**At2g18520 (Pentatricopeptide repeat-containing protein At2g18520, mitochondrial), Arabidopsis thaliana [Q9ZU67]**

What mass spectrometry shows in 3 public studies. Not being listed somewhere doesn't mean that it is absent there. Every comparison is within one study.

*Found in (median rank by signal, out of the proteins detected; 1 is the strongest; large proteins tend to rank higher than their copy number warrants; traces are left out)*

  cell suspension culture; no. 2600 of 4800 (1 study)

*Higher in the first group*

  ciaf1-1 mutant vs wild type Col-0 [leaves of mature rosette of Arabidopsis thaliana]: 1.8× (n=2)
  lon1-1 mutant vs wild type Col-0 [8-day-old dark-grown seedlings of Arabidopsis thaliana]: 2.7× (n=3)